## PSMB1 (Proteasome subunit beta), Sus scrofa [A0A287BPP9]

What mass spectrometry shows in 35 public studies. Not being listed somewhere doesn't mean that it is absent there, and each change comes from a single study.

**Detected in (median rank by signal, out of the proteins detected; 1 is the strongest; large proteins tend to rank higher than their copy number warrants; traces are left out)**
pancreatic ductal organoids: no. 370 of 8300 (1 study)
duodenum: no. 370 of 3500 (1 study)
stomach pylorus: no. 360 of 3000 (1 study)
fermented sausage (Sus scrofa with Lactococcus lactis): no. 290 of 1900 (1 study)
lung: no. 450 of 4600 (1 study)
pituitary gland: no. 550 of 6400 (1 study)
IPEC-J2 cells: no. 320 of 2000 (1 study)
IPEC-J2 cells (Sus scrofa with Salmonella enterica): no. 330 of 2100 (1 study)
stomach fundus: no. 370 of 2400 (1 study)
peripheral blood mononuclear cells: no. 410 of 2800 (1 study)
left atrium: no. 560 of 5200 (1 study)
jejunum: no. 480 of 3500 (1 study)
right atrium: no. 590 of 5200 (1 study)
sperm: no. 340 of 1700 (1 study)
sperm: no. 350 of 1800 (1 study)
lung: no. 550 of 4200 (2 studies, 540 to 560)
right ventricle: no. 640 of 5000 (1 study)
endometrium: no. 660 of 5100 (1 study)
longissimus dorsi muscle: no. 670 of 5100 (1 study)
cecum: no. 590 of 3500 (1 study)
distal colon: no. 570 of 3200 (1 study)
liver: no. 630 of 3700 (2 studies, 470 to 790)
left ventricle: no. 730 of 5000 (1 study)
pancreas: no. 850 of 6500 (2 studies, 830 to 880)
lung upper lobe: no. 590 of 2900 (1 study)
ileum: no. 640 of 3300 (1 study)
artery: no. 520 of 2100 (1 study)
skeletal muscle: no. 640 of 3000 (1 study)
lung lower lobe: no. 660 of 3200 (1 study)
airway leukocytes: no. 590 of 2400 (1 study)
kidney: no. 700 of 3300 (1 study)
cerebral cortex: no. 890 of 4600 (1 study)
caudate nucleus: no. 940 of 5100 (1 study)
jejunum: no. 500 of 1300 (1 study)
jejunum (Sus scrofa domesticus with Porcine epidemic diarrhea virus): no. 520 of 1300 (1 study)
heart: no. 780 of 2400 (1 study)
heart left ventricle: no. 900 of 2400 (2 studies, 870 to 940)
blood plasma: no. 710 of 1000 (1 study)
breast: no. 1000 of 2200 (1 study)
anterior pituitary cells: no. 2200 of 6400 (1 study)
proximal colon: no. 2200 of 3500 (1 study)
granulosa cells: no. 2300 of 3700 (2 studies, 1800 to 2700)

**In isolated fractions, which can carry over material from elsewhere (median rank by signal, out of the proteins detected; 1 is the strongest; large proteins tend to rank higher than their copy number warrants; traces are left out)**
liver, microsomes: no. 190 of 1600 (1 study)
liver, microsomes: no. 260 of 1800 (1 study)
artery, decellularized extracellular matrix: no. 430 of 2400 (1 study)
kidney, cytosol: no. 350 of 1600 (1 study)
blood plasma, depleted of abundant proteins: no. 310 of 1100 (1 study)
liver, cytosol: no. 350 of 1300 (1 study)
gastric parietal cells, tubulovesicles: no. 700 of 2400 (1 study)

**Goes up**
6 months vs 0 months old, large-body Lijiang pigs, in longissimus dorsi muscle of large-body Lijiang pigs: 1.7x (n=3)
6 months vs 0 months old, small-body Lijiang pigs, in longissimus dorsi muscle of small-body Lijiang pigs: 1.9x (n=3)